# NADSYN1 Glutamine-dependent NAD(+) synthetase in Sus scrofa [F1RY91]

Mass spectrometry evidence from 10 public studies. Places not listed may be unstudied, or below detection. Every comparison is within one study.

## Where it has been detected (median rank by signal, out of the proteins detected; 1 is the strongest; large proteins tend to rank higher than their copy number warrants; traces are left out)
* kidney: no. 1200 of 3300 (1 study)
* liver: no. 1300 of 3700 (2 studies, 1100 to 1500)
* jejunum: no. 1300 of 3500 (1 study)
* pancreas: no. 2200 of 6900 (1 study)
* stomach fundus: no. 1300 of 2400 (1 study)
* duodenum: no. 1700 of 3500 (1 study)
* ileum: no. 1900 of 3300 (1 study)
* pituitary gland: no. 2800 of 6400 (1 study)
* cecum: no. 2200 of 3500 (1 study)
* pancreatic ductal organoids: no. 3500 of 8300 (1 study)
* lung: no. 3600 of 6100 (1 study)
* endometrium: no. 3400 of 5100 (1 study)

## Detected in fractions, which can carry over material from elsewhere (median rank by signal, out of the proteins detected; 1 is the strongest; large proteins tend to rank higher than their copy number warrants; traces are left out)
* liver, microsomes: no. 390 of 1800 (1 study)